Mus musculus Testis-specific expressed protein 55 (Tex55)

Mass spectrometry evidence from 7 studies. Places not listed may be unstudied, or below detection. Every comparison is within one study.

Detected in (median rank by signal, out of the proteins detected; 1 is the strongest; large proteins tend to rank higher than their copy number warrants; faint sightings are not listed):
- sperm  no. 890 of 4600 (2 studies, 730 to 1100)
- testis  no. 2500 of 5100 (2 studies, 1100 to 3900)
- round spermatids  no. 3300 of 5200 (1 study)

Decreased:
- Tmem232 knockout vs wild type [sperm from the cauda epididymis of 8-week-old male mice]: 3.2× (n=3)
- Mov10l1 conditional knockout vs littermate control [testes of adult mice]: quantified only in Control (n=5)